wspC – Probable biofilm formation methyltransferase WspC in Pseudomonas aeruginosa [Q9HXT5]

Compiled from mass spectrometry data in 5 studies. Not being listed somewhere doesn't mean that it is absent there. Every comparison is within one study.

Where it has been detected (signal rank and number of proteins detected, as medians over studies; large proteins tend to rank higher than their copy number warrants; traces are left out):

- cultured cells (Pseudomonas aeruginosa with Pseudomonas phage WCHPA-P1); no. 1600 of 3400 (1 study)
- cultured cells; no. 2400 of 3800 (3 studies, 1700 to 2800)

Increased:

- nutrient-replete growth vs 48 h nitrogen starvation [Pseudomonas aeruginosa UCBPP-PA14 cells in MOPS minimal medium]: 6.8x (n=4)

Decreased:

- oxaborole-resistant mutant 5 vs wild type [Pseudomonas aeruginosa cultured in LB medium to early stationary phase]: 2x (n=4)
- oxaborole-resistant mutant 7 vs wild type [Pseudomonas aeruginosa cultured in LB medium to early stationary phase]: 2.3x (n=4)
- oxaborole-resistant mutant 11 vs wild type [Pseudomonas aeruginosa cultured in LB medium to early stationary phase]: 2.8x (n=4)